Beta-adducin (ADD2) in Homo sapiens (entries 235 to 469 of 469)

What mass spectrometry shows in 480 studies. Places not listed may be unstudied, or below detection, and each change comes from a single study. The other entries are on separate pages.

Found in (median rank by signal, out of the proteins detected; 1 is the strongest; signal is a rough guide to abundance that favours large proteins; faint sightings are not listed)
* myocardium; #4100 of 6000 (1 study)
* U2OS cells; #4300 of 6600 (3 studies, 4200 to 4600)
* iPSC-derived astrocytes (Homo sapiens with JC polyomavirus); #4700 of 7600 (1 study)
* SEM cells; #4900 of 8100 (1 study)
* HCT116 cells; #5400 of 9900 (2 studies, 5300 to 5400)
* Huh7 cells (Homo sapiens with Severe acute respiratory syndrome coronavirus 2); #4700 of 7600 (1 study)
* A375 cells; #4600 of 7100 (4 studies, 3300 to 5600)
* THP-1 macrophages (Homo sapiens with Vaccinia virus); #4700 of 7200 (1 study)
* pancreatic neuroendocrine neoplasm; #4800 of 7000 (1 study)
* Ishikawa cells; #4700 of 6800 (1 study)
* cancer cell lines; #4900 of 7300 (1 study)
* pancreatic tumor; #5200 of 8200 (2 studies, 4800 to 5700)
* colorectal tumor; #5800 of 10000 (1 study)
* HMy2.C1R cells; #5300 of 7700 (1 study)
* PC-3 cells; #5700 of 9000 (1 study)
* MDA-MB-468 cells; #6500 of 11000 (1 study)
* SK-MEL-28 cells; #7100 of 11000 (1 study)

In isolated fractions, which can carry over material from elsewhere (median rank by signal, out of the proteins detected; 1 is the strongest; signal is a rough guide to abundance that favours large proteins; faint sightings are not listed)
* red blood cells, membranes; #21 of 770 (2 studies, 11 to 31)
* hippocampus, lysis buffer extract; #120 of 4300 (1 study)
* hippocampus, extracellular vesicles; #60 of 870 (1 study)
* red blood cells, membrane vesicles; #45 of 410 (1 study)
* cerebral cortex, synaptoneurosomes; #180 of 5400 (1 study)
* prefrontal cortex, extracellular vesicles; #73 of 820 (1 study)
* caudate nucleus, extracellular vesicles; #81 of 840 (1 study)
* hippocampus, RIPA buffer extract; #190 of 4200 (1 study)
* brain, total lysate; #150 of 1100 (1 study)
* angular gyrus, Sarkosyl-soluble fraction; #300 of 4000 (1 study)
* spinal cord, synaptoneurosomes; #380 of 5500 (1 study)
* frontal cortex, aggregate-depleted supernatant; #230 of 1500 (1 study)
* angular gyrus, sarkosyl-insoluble fraction; #550 of 7500 (1 study)
* fetal cortex cerebroids, soluble ECM fraction; #340 of 2800 (1 study)
* hemodialysis filter membrane eluate, eluate; #220 of 1000 (1 study)
* frontal cortex, sarkosyl-insoluble fraction; #180 of 720 (1 study)
* cerebral cortex, microvessels; #580 of 6100 (1 study)
* frontal cortex, high-speed pellet; #260 of 1100 (1 study)
* frontal cortex, extracellular matrix; #240 of 900 (1 study)
* white matter, extracellular vesicles; #490 of 3500 (1 study)
* cerebral cortex, synaptosomes; #250 of 840 (1 study)
* blood plasma, extracellular vesicles; #280 of 1000 (2 studies, 170 to 380)
* brain, sarkosyl-insoluble fraction; #450 of 2500 (1 study)
* fetal cortex cerebroids, insoluble extracellular matrix fraction; #510 of 2500 (1 study)
* iPSC-derived cortical neurons, insoluble fraction; #610 of 3200 (1 study)
* retina, lysis buffer extract; #750 of 4400 (1 study)
* fetal cortex cerebroids, cellular CHAPS-soluble fraction; #640 of 2700 (1 study)
* retina, RIPA buffer extract; #890 of 4600 (1 study)
* neuroblastoma xenograft, plasma membrane; #910 of 4300 (1 study)
* HEK293 cells, chromatin; #1100 of 4500 (1 study)
* brain white matter, myelin; #1300 of 4600 (1 study)
* NBL-S cells, plasma membrane; #1400 of 4800 (1 study)

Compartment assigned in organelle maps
* nucleus (UniProt gives cytoplasm and cytoskeleton); CFBE41o- cells
* actin cytoskeleton; HEK293 cells
* plasma membrane; iNeurons

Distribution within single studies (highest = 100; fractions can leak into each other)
* biliary tract cancer cell lines 100, haematopoietic and lymphoid cancer cell lines 85, ovary cancer cell lines 73, central nervous system cancer cell lines 60, down to pancreas cancer cell lines 14
* HCC1187 cells 100, HCC1937 cells 17, BT-549 cells 12, HCC1954 cells 10, down to MCF7 cells 8
* HCC38 cells 100, SUM149PT cells 76, HCC1143 cells 58, BT-20 cells 32, down to MCF7 cells 14
* HCC1599 cells 100, HCC1937 cells 41, BT-549 cells 15, SUM185PE cells 15, down to MDA-MB-231 cells 13
* induced pluripotent stem cells 100, embryoid bodies 90, foreskin fibroblasts 25
* induced pluripotent stem cells 100, HT-29 cells 16, RKO cells 6
* embryoid bodies 100, embryonic stem cells 92, foreskin fibroblasts 38
* embryonic stem cells 100, embryoid bodies 39, foreskin fibroblasts 24
* UT-7 cells 100, MV4-11 cells 98, SET-2 cells 82, OCI-AML5 cells 28, down to RS4;11 cells 1
* P30-OHKUBO cells 100, Kasumi-9 cells 95, LC4-1 cells 90, RCH-ACV cells 74, down to COG-LL-394h cells 10
* KYSE-270 cells 100, COR-L24 cells 92, SU.86.86 cells 2, TT cells 1
* CAL-33 cells 100, HEK293T cells 15, Jurkat cells 11
* HEK293T cells 100, RPE1 cells 94, U2OS cells 19, HCT116 cells 6
* SK-MEL-147 cells 100, NCI-H2030 cells 94, K562 cells 85, Jurkat cells 61, down to LPS141 cells 43
* red blood cells 100, reticulocytes 57, bone marrow reticulocytes 35
* fractions of HEK293T cells: whole 100, microsomes 69, REEP5-positive ER membrane vesicles 41
* fractions of HEK293T cells: SEC61b-positive ER membrane vesicles 100, whole 68, microsomes 52

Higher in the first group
* BRAF inhibitor-resistant vs sensitive A375 cells — human A375 melanoma cells — 8.7-fold (n=3)
* BRAF-inhibitor-resistant A375R vs parental A375, both DMSO-treated — BRAF-inhibitor-resistant human A375R melanoma cells selected with PLX4032 vs human A375 melanoma cells — 1.9-fold (n=4)
* ancestral SARS-CoV-2 (7 days) vs UV-inactivated ancestral virus — human Calu-3 lung adenocarcinoma cells — 1.4-fold (n=3)
* alpha variant SARS-CoV-2 (7 days) vs not infected — human Calu-3 lung adenocarcinoma cells — 1.6-fold (n=3)
* day 70 vs day 0 of differentiation — human cerebral organoids derived from stem cells — 1.8-fold (n=4)
* day 120 vs day 0 of differentiation — human cerebral organoids derived from stem cells — 1.7-fold (n=4)
* 0.1% blood spike-in vs no blood — cerebrospinal fluid from human donors — 80-fold (n=4)
* 1% blood spike-in vs no blood — cerebrospinal fluid from human donors — 85-fold (n=4)
* cortical organoids (IDMA medium) vs undifferentiated iPSCs — 10-week cortical organoids differentiated from human induced pluripotent stem cells vs human induced pluripotent stem cells (UCLiOO017-A-1 line) — 5.1-fold (n=3)
* cortical organoids (BrainPhys medium) vs undifferentiated iPSCs — 10-week cortical organoids differentiated from human induced pluripotent stem cells vs human induced pluripotent stem cells (UCLiOO017-A-1 line) — 3.7-fold (n=3)
* 14 days of differentiation (PBS) vs undifferentiated — human neural stem cells differentiated in culture for 14 days vs human neural stem cells in culture — 4.5-fold (n=3)
* gefitinib-resistant HCC827/GR vs parental HCC827 — human HCC827 lung adenocarcinoma cells — quantified only in GR resistant (n=3)
* DMAC1 knockout vs wild type — human HEK293T cells — 1.7-fold (n=3)
* TIMMDC1 knockout vs wild type — human HEK293T cells — 1.5-fold (n=3)
* day 11 vs day 7 of culture — human hematopoietic stem cells cultured ex vivo — 2.3-fold (n=4)
* Ngn2-induced neurons (18 days) vs hiPSCs — human hiPSC-derived Ngn2-induced neurons vs human hiPSCs — 3.3-fold (n=2)
* day 4 vs day 0 of neuronal differentiation — H9 human embryonic stem cells differentiating into induced neurons by NGN2 induction — 1.4-fold (n=2)
* day 6 vs day 0 of neuronal differentiation — H9 human embryonic stem cells differentiating into induced neurons by NGN2 induction — 1.5-fold (n=2)
* day 8 vs day 0 of neuronal differentiation — H9 human embryonic stem cells differentiating into induced neurons by NGN2 induction — 1.7-fold (n=2)
* day 10 vs day 0 of neuronal differentiation — H9 human embryonic stem cells differentiating into induced neurons by NGN2 induction — 1.9-fold (n=2)
* day 12 vs day 0 of neuronal differentiation — H9 human embryonic stem cells differentiating into induced neurons by NGN2 induction — 2-fold (n=2)
* 9 days of differentiation vs undifferentiated iPSCs — human iPSC-derived NGN2-induced glial-free excitatory neurons (igNeurons) differentiated from iPSCs — 4.7-fold (n=3)
* day 40 neurons vs undifferentiated iPSCs — human iPSC-derived NGN2-induced glial-free excitatory neurons (igNeurons) differentiated from iPSCs — 7.9-fold (n=3)
* day 7 of neuronal induction vs undifferentiated iPSCs — human iPSC-derived cells carrying doxycycline-inducible NGN2, cultured feeder-free — 2.2-fold (n=3)
* day 14 of neuronal induction vs undifferentiated iPSCs — human iPSC-derived cells carrying doxycycline-inducible NGN2, cultured feeder-free — 2.3-fold (n=3)
* iPSC 201B7 vs parental dermal fibroblasts — human induced pluripotent stem cells 201B7 vs human dermal fibroblasts HDF1388 in culture — quantified only in iPSC (n=3)
* aneurysm tissue without thrombus vs control aorta — infrarenal abdominal aorta tissue from human adults — 11-fold (n=5)
* day 60 vs day 5 of maturation, wild type — human iPSC-derived cardiomyocytes — 6.6-fold (n=3)
* day 3 of neuronal differentiation vs undifferentiated iPSCs — human KOLF2.1J iPSCs differentiated into neurons in culture — 1.5-fold (n=5)
* day 7 of neuronal differentiation vs undifferentiated iPSCs — human KOLF2.1J iPSCs differentiated into neurons in culture — 3.5-fold (n=5)
* day 10 of neuronal differentiation vs undifferentiated iPSCs — human KOLF2.1J iPSCs differentiated into neurons in culture — 4.6-fold (n=5)
* day 14 of neuronal differentiation vs undifferentiated iPSCs — human KOLF2.1J iPSCs differentiated into neurons in culture — 5.4-fold (n=5); this study has 2 more such comparisons
* day 5 vs day 0 of doxycycline-induced NGN3 differentiation — human NGN3-inducible iPSC-derived neurons (NGN3m line) differentiated in culture — 1.9-fold (n=3)
* day 5 vs day 3 of doxycycline-induced NGN3 differentiation — human NGN3-inducible iPSC-derived neurons (NGN3m line) differentiated in culture — 2.2-fold (n=3)
* chronic BRAF-inhibitor resistant vs parental, both DMSO-treated — human K029A melanoma cells — 4.2-fold (n=3)
* imatinib vs untreated in K562 — human K562 chronic myeloid leukemia cells and their imatinib-resistant derivative ImR — 1.6-fold (n=4)
* LIN28A shRNA knockdown vs scrambled shRNA — human imatinib-resistant ImR K562 cells transduced with shRNA — 1.4-fold (n=3)
* 10 nM R1881 vs ethanol vehicle — human LNCaP cells grown in charcoal-stripped serum medium — 2-fold (n=3)
* day 15 of differentiation vs day 0, wild type — human LUHMES cells differentiated towards neurons in culture — 11-fold (n=3)
* DNMT3L knockout vs wild type — chromatin-enriched fraction of human H9 naive pluripotent stem cells — 1.5-fold (n=3)
* DOT1L inhibitor plus EZH2 inhibitor vs DMSO — human OCI-Ly18 diffuse large B cell lymphoma cells — 1.6-fold (n=4)
* long-term zinc treatment vs untreated — human PC-3 prostate cancer cells — 2.2-fold (n=3)
* erythrocytes vs circulating reticulocytes — human erythrocytes isolated from peripheral blood vs human circulating reticulocytes isolated from peripheral blood — 1.8-fold (n=4)
* blood frozen at -80 °C for 21 days vs fresh, ghosts — hemoglobin-depleted erythrocyte ghosts from human donor blood — 2.2-fold (n=3)
* blood frozen at -80 °C for 21 days vs fresh, extruded vesicles — erythrocyte membrane vesicles extruded from ghosts of human donor erythrocytes — 3.2-fold (n=3)
* blood frozen at -80 °C for 21 days vs fresh, ultracentrifuged vesicles — erythrocyte membrane vesicles from human donor erythrocytes, purified by ultracentrifugation on a citrate cushion — 21-fold (n=3)
* day 8 vs day 0 of neuronal induction, 2D culture — human ReNcell neural stem cells differentiated into neurons — 1.6-fold (n=2)
* day 18 vs day 0 of neuronal induction, 2D culture — human ReNcell neural stem cells differentiated into neurons — 2-fold (n=2)
* differentiated vs undifferentiated, wild type — human SH-SY5Y neuroblastoma cells — 2-fold (n=3)
* 2 days after wounding vs 1 day after wounding — full-thickness skin biopsies from leg wounds of healthy older adults — 2.9-fold (n=14)
* 7 days after wounding vs 1 day after wounding — full-thickness skin biopsies from leg wounds of healthy older adults — 2.3-fold (n=14)
* day 90 vs day 60 — intact dorsal forebrain-enriched telencephalic organoids grown from human H9 embryonic stem cells — 1.4-fold (n=3)
* reconditioning with whole blood vs decellularized — tissue-engineered human veins — 4.2-fold (n=15)

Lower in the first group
* CR-1-31-B (10 nM, 36 h) vs DMSO — human A375 melanoma cells — quantified only in A375 DMSO (n=4)
* adrenocortical tumour vs normal adrenal tissue — adrenal gland tissue from children — 2.3-fold (n=32)
* EBV infection (2 days) vs uninfected — primary B cells isolated from human peripheral blood and cultured — 2.1-fold (n=3)
* EBV infection (4 days) vs uninfected — primary B cells isolated from human peripheral blood and cultured — 2.1-fold (n=3)
* EBV infection (7 days) vs uninfected — primary B cells isolated from human peripheral blood and cultured — 1.9-fold (n=3)
* EBV infection (14 days) vs uninfected — primary B cells isolated from human peripheral blood and cultured — 2.1-fold (n=3)
* EBV infection (28 days) vs uninfected — primary B cells isolated from human peripheral blood and cultured — 4.2-fold (n=3)
* bone marrow (immature) reticulocytes vs circulating reticulocytes — human bone marrow reticulocytes vs human circulating reticulocytes isolated from peripheral blood — 1.6-fold (n=4)
* triple-negative breast tumor vs matched adjacent non-tumor tissue — surgically resected breast tissue from patients with triple-negative breast cancer — 6.8-fold (n=9)
* Plasmax vs DMEM culture medium — human CRL-1620 brain cancer cells — quantified only in DMEM (n=3)
* Plasmax vs EMEM culture medium — human CRL-1620 brain cancer cells — quantified only in EMEM (n=3)
* embryoid body differentiation vs undifferentiated stem cells — embryoid bodies differentiated from human HS980 embryonic stem cells vs human HS980 embryonic stem cells — 2.5-fold (n=3)
* doxycycline-induced EWSR1-FLI1 knockdown vs untreated — human EW-22 Ewing sarcoma cells with doxycycline-inducible EWSR1-FLI1 shRNA — 1.5-fold (n=3)
* hypoxia (1% O2, 1 week) vs normoxia (21% O2) — human HEK293 wild-type cells — 1.5-fold (n=3)
* MG132 vs DMSO in complete medium — human HEK293T cells — 1.7-fold (n=4)
* MG132 vs DMSO in cysteine-free medium — human HEK293T cells — 2-fold (n=4)
* venetoclax-azacitidine resistant subline vs parental — human HL-60 acute myeloid leukemia cells — 1.7-fold (n=4)
* induced hepatocytes vs iPSCs, both control — induced hepatocytes differentiated from human iPSCs in culture vs human induced pluripotent stem cells — quantified only in iPSC control (n=5)
* passage 0 vs day 17 of differentiation — human induced pluripotent stem cells differentiated into keratinocytes in culture — 6.7-fold (n=5)
* day 4 of differentiation vs day 0 iPSCs — human Ff-I01 iPSCs differentiated into hepatocyte-like cells in 2D culture — 3.5-fold (n=2)
* day 7 of differentiation vs day 0 iPSCs — human Ff-I01 iPSCs differentiated into hepatocyte-like cells in 2D culture — 6.4-fold (n=3)
* day 9 of differentiation vs day 0 iPSCs — human Ff-I01 iPSCs differentiated into hepatocyte-like cells in 2D culture — 13-fold (n=3)
* day 11 of differentiation vs day 0 iPSCs — human Ff-I01 iPSCs differentiated into hepatocyte-like cells in 2D culture — 22-fold (n=3); this study has 3 more such comparisons
* PMA vs untreated, in SNORD127-inactivated cells — human K562 cells with SNORD127 gene inactivated — 1.7-fold (n=3)
* PMA vs untreated, in SNORD98-inactivated cells — human K562 cells with SNORD98 gene inactivated — 1.7-fold (n=4)
* imatinib-resistant ImR vs parental K562, both drug-free — human K562 chronic myeloid leukemia cells and their imatinib-resistant derivative ImR — 1.7-fold (n=4)
* lung tumor vs normal tumor-adjacent tissue — lung tissue of non-small cell lung cancer patients — 2.7-fold (n=25)
* 100 nM crenolanib vs DMSO control — human MOLM-14 acute myeloid leukemia cells — 1.3-fold (n=3)
* compound T (48 h) vs DMSO — human PC3 cells — 1.5-fold (n=3)
* retinoic acid (7 days) vs vehicle — human SH-SY5Y neuroblastoma cells — 5.2-fold (n=3)
* differentiation for 10 days vs undifferentiated, wild type — human SH-SY5Y neuroblastoma cells — 1.6-fold (n=3)
* PMA-differentiated M0 macrophages vs undifferentiated THP-1 monocytes — PMA-differentiated human THP-1 macrophages vs human THP-1 cells — quantified only in THP-1 monocytes (n=3)
* 2% DMSO vs N2B27 medium without DMSO — human naive pluripotent stem cells differentiated in 2D culture toward trophectoderm — 2.6-fold
* TA shRNA knockdown vs no knockdown, both with doxycycline for 9 days — human WaGa Merkel cell carcinoma cells — 2.1-fold (n=3)
* etoposide-resistant WERI-ETOR vs parental WERI-RB1 — human WERI-RB1 retinoblastoma cells — 3-fold (n=5)

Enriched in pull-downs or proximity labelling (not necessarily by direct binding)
* wild-type KRAS PhastID pull-down vs no-bait control — PhastID proximity-labeling streptavidin pull-downs from human A549 cells — 50-fold (n=3)
* KRAS G12C PhastID pull-down vs no-bait control — PhastID proximity-labeling streptavidin pull-downs from human A549 cells — 38-fold (n=3)
* KRAS G12D PhastID pull-down vs no-bait control — PhastID proximity-labeling streptavidin pull-downs from human A549 cells — 19-fold (n=3)
* KRAS G12V PhastID pull-down vs no-bait control — PhastID proximity-labeling streptavidin pull-downs from human A549 cells — 7.1-fold (n=3)
* EPHB6-BirA*-FLAG pull-down vs YFP-BirA*-FLAG control — streptavidin pull-downs from human Flp-In T-REx HEK293 cells expressing BirA* fusion proteins, treated with tetracycline and biotin — 10-fold (n=3)
* LYN-miniTurbo pull-down vs GFP-miniTurbo, both DMSO — streptavidin pull-downs of miniTurbo proximity labelling in human Flp-In T-REx 293 cells — 5.1-fold (n=3)
* miniTurbo-CSNK1G1 (30 min biotin) vs miniTurbo-V5 alone (60 min biotin) — streptavidin pull-downs from human HEK293T cells — quantified only in CK1γ1 bait (n=3)
* miniTurbo-CSNK1G3 (30 min biotin) vs miniTurbo-V5 alone (60 min biotin) — streptavidin pull-downs from human HEK293T cells — quantified only in CK1γ3 bait (n=3)
* wild-type ZFP36L1-APEX2 pull-down vs GFP-APEX2 control — streptavidin pull-downs of APEX2-labelled proteins from human HEK293T cells expressing APEX2 fusion constructs — 2-fold (n=3)
* EPHA2-BirA*-FLAG BioID vs YFP-BirA*-FLAG control — streptavidin pull-downs from human HEK293 T-REx cells expressing BirA*-FLAG fusions, induced with tetracycline and treated with biotin — 12-fold (n=3)

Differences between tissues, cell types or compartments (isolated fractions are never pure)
* late vs early endosomes, infected without amphotericin B — Homo sapiens A549 cells — 2.4-fold lower (n=3)
* density fraction 4 (endo-lysosomal-enriched EVs) vs fraction 1 (plasma membrane-enriched EVs) — extracellular vesicles isolated by density gradient from postmortem brain tissue of individuals with Alzheimer's disease — 1.8-fold higher (n=8)
* density fraction 7 (mitochondria-enriched EVs) vs fraction 4 (endo-lysosomal-enriched EVs) — extracellular vesicles isolated by density gradient from postmortem brain tissue of individuals with Alzheimer's disease — 1.7-fold lower (n=8)
* nucleus vs cytosol, resting cells — Homo sapiens CD4+ T cells — 3.4-fold higher (n=3)
* isolated cerebral vessels vs bulk cortical tissue — cortical brain tissue of healthy adult humans — 8.2-fold lower (n=4)
* DCX-YFP positive vs negative cells, time point 2 — FACS-sorted cells from human cerebral organoids carrying a DCX-YFP reporter — 6.4-fold higher (n=3)
* cortical plate vs ventricular zone — microdissected layers of human developing neocortex — 2.5-fold higher (n=4, technical repeats)
* embryonic stem cells vs foreskin fibroblasts — Homo sapiens — quantified only in hESCs (n=3)
* fibroblastic foci vs IPF alveoli — laser-capture microdissected formalin-fixed lung tissue from humans — 4-fold lower (n=12)
* fibroblasts vs iPSCs — Homo sapiens — 4.1-fold lower (n=3)
* foreskin fibroblasts vs H9 embryonic stem cells — Homo sapiens — 2.4-fold lower (n=3)
* foreskin fibroblasts vs HS980 embryonic stem cells — Homo sapiens — 4.1-fold lower (n=3)
* nuclear fraction vs cytoplasmic fraction — Homo sapiens HEK293F cells — 1.7-fold higher (n=4)
* microsomes vs cell lysate — human HEK293T cells expressing cleavable epitope-tagged REEP5 — 1.5-fold lower (n=3)
* HT-29 cells vs iPSCs — Homo sapiens — 6.2-fold lower (n=3)
* HUVECs vs iPSCs — Homo sapiens — quantified only in iPSC (n=3)
* hiPS cells vs HEK293 cells, both carrying inducible KRAB-dCas9 — Homo sapiens — 8.3-fold higher (n=3)
* neurites vs somata, wild-type ZNF804A — Homo sapiens iPSC-derived cortical neurons — 1.6-fold higher (n=5)
* hSYN1::dTomato+ neurons vs SOX2::EGFP+ progenitors at day 40 — Homo sapiens — 2-fold higher (n=3)
* hSYN1::dTomato+ neurons vs SOX2::EGFP+ progenitors at day 60 — Homo sapiens — 1.5-fold higher (n=3)
* hSYN1::dTomato+ neurons vs SOX2::EGFP+ progenitors at day 90 — Homo sapiens — 1.3-fold higher (n=3)
* hSYN1::dTomato+ neurons vs SOX2::EGFP+ progenitors at day 120 — Homo sapiens — 1.5-fold higher (n=3)
* red blood cells vs dermal interstitial fluid — Homo sapiens — quantified only in red blood cells (n=5)
* RKO cells vs iPSCs — Homo sapiens — 15-fold lower (n=3)
* skull vs vertebra — Homo sapiens — 1.5-fold higher (n=15)

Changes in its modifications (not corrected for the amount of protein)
* S11 phosphorylation (P35612): 10% serum (10 min) vs untreated — human ML-1 cells — 2.9-fold higher (n=4)
* S11 phosphorylation (P35612): 10 µM ALGERNON (72 h) vs untreated — human U251 glioblastoma cells — 1.6-fold higher (n=4)
* S530 phosphorylation (P35612): 14H SGK inhibitor vs DMSO, both with IGF1 — human HEK293 cells — 1.6-fold higher (n=3)
* S530 phosphorylation (P35612): 4 days vs 0 min of differentiation — human pluripotent stem cells differentiating into cerebral organoids — 1.3-fold lower (n=4)
* S592 phosphorylation (P35612): CT45 siRNA vs control siRNA, untreated — human 59M ovarian cancer cells — 1.6-fold lower (n=4)
* S592 phosphorylation (P35612): activation for 18 h vs unstimulated — human Jurkat T cells — 1.7-fold lower (n=3)
* S592 phosphorylation (P35612): USP7 inhibitor (2 h) vs untreated — human retinal pigment epithelial cells — 1.4-fold lower (n=3)
* S592 phosphorylation (P35612): USP7 inhibitor (4 h) vs untreated — human retinal pigment epithelial cells — 1.8-fold lower (n=2)
* S592 phosphorylation (P35612): okadaic acid vs untreated — human retinal pigment epithelial cells — 1.6-fold lower (n=3)
* S592 phosphorylation (P35612): kinase-dead DYRK1A(K188R)-SFB vs wild-type DYRK1A-SFB overexpression — human RPE-1 retinal pigment epithelial cells — 1.6-fold higher (n=4)
* S596 phosphorylation (P35612): BRAF inhibitor-resistant vs sensitive A375 cells — human A375 melanoma cells — 6.2-fold higher (n=3)
* S596 and/or S600 phosphorylation (P35612): RICTOR shRNA vs scrambled shRNA, both not irradiated — human ACHN kidney cancer cells with RICTOR shRNA vs human ACHN kidney cancer cells with scrambled shRNA — 2.3-fold lower (n=4)
* S60 phosphorylation (P35612): orthochromatic stage vs polychromatophilic stage — FACS-sorted erythroid cells from in vitro differentiation of human CD34+ hematopoietic stem and progenitor cells — 2.2-fold higher (n=4)
* S600 phosphorylation (P35612): BRAF inhibitor-resistant vs sensitive A375 cells — human A375 melanoma cells — 6-fold higher (n=3)
* S600 phosphorylation (P35612): DYRK1A(WT)-SFB overexpression vs parental — human RPE-1 retinal pigment epithelial cells — 1.5-fold lower (n=4)
* S604 phosphorylation (P35612): 4 days vs 0 min of differentiation — human pluripotent stem cells differentiating into cerebral organoids — 1.3-fold lower (n=4)
* S604 phosphorylation (P35612): 10 µM ALGERNON (72 h) vs untreated — human U251 glioblastoma cells — 1.7-fold higher (n=4)
* S613 phosphorylation (P35612): orthochromatic stage vs polychromatophilic stage — FACS-sorted erythroid cells from in vitro differentiation of human CD34+ hematopoietic stem and progenitor cells — 2.9-fold lower (n=4)
* S613 phosphorylation (P35612): MRTX1257 (24 h) vs DMSO — human MIA PaCa-2 pancreatic cancer cells — 1.4-fold lower (n=4)
* S613 phosphorylation (P35612): 4 days vs 0 min of differentiation — human pluripotent stem cells differentiating into cerebral organoids — 1.5-fold lower (n=4)
* S613 phosphorylation (P35612): 10 µM ALGERNON (72 h) vs untreated — human U251 glioblastoma cells — 2.1-fold higher (n=4)
* S617 phosphorylation (P35612): orthochromatic stage vs polychromatophilic stage — FACS-sorted erythroid cells from in vitro differentiation of human CD34+ hematopoietic stem and progenitor cells — 4.3-fold lower (n=4)
* S617 phosphorylation (P35612): USP7 inhibitor (4 h) vs untreated — human retinal pigment epithelial cells — 1.3-fold lower (n=2)
* S617 phosphorylation (P35612): okadaic acid vs untreated — human retinal pigment epithelial cells — 1.5-fold lower (n=3)
* S617 phosphorylation (P35612): 4 days vs 0 min of differentiation — human pluripotent stem cells differentiating into cerebral organoids — 1.4-fold lower (n=4)
* S617 phosphorylation (P35612): 8 days vs 0 min of differentiation — human pluripotent stem cells differentiating into cerebral organoids — 1.3-fold lower (n=4)
* S617 phosphorylation (P35612): 10 µM ALGERNON (72 h) vs untreated — human U251 glioblastoma cells — 2.2-fold higher (n=4)
* S619 phosphorylation (P35612): USP7 inhibitor (2 h) vs untreated — human retinal pigment epithelial cells — 1.8-fold higher (n=3)
* S619 phosphorylation (P35612): USP7 inhibitor (4 h) vs untreated — human retinal pigment epithelial cells — 1.9-fold higher (n=2)
* S619 phosphorylation (P35612): okadaic acid vs untreated — human retinal pigment epithelial cells — 1.7-fold higher (n=3)
* S62 phosphorylation (P35612): orthochromatic stage vs polychromatophilic stage — FACS-sorted erythroid cells from in vitro differentiation of human CD34+ hematopoietic stem and progenitor cells — 7.6-fold higher (n=4)
* S621 phosphorylation (P35612): brigatinib (2.5 µM, 24 h) vs untreated — human OVCAR-8 ovarian cancer cells — 1.4-fold lower (n=3)
* S672 phosphorylation (P35612): orthochromatic stage vs polychromatophilic stage — FACS-sorted erythroid cells from in vitro differentiation of human CD34+ hematopoietic stem and progenitor cells — 2.6-fold higher (n=4)
* S693 phosphorylation (P35612): orthochromatic stage vs polychromatophilic stage — FACS-sorted erythroid cells from in vitro differentiation of human CD34+ hematopoietic stem and progenitor cells — 2-fold lower (n=4)
* S693 phosphorylation (P35612): insulin (10 nM, 15 min) vs unstimulated — human SH-SY5Y neuroblastoma cells, serum-starved for 4 h — 2.4-fold lower (n=5)
* S693 phosphorylation (P35612): 4 days vs 0 min of differentiation — human pluripotent stem cells differentiating into cerebral organoids — 1.7-fold lower (n=4)
* S697 phosphorylation (P35612): orthochromatic stage vs polychromatophilic stage — FACS-sorted erythroid cells from in vitro differentiation of human CD34+ hematopoietic stem and progenitor cells — 2-fold lower (n=4)
* S697 phosphorylation (P35612): insulin (10 nM, 15 min) vs unstimulated — human SH-SY5Y neuroblastoma cells, serum-starved for 4 h — 2.7-fold lower (n=5)
* S713 phosphorylation (P35612): 10% serum (10 min) vs untreated — human BT-474 cells — 3.1-fold lower (n=4)
* T5 phosphorylation (P35612): orthochromatic stage vs polychromatophilic stage — FACS-sorted erythroid cells from in vitro differentiation of human CD34+ hematopoietic stem and progenitor cells — 7.2-fold higher (n=4)
* T711 phosphorylation (P35612): 10% serum (10 min) vs untreated — human cardiac myocytes (HCM) in culture — 3.5-fold lower (n=4)
* T711 phosphorylation (P35612): 10% serum (10 min) vs untreated — human ML-1 cells — 2.9-fold lower (n=4)
* Y31 phosphorylation (P35612): imatinib-resistant ImR vs parental K562, both drug-free — human K562 chronic myeloid leukemia cells and their imatinib-resistant derivative ImR — 2.8-fold lower (n=4)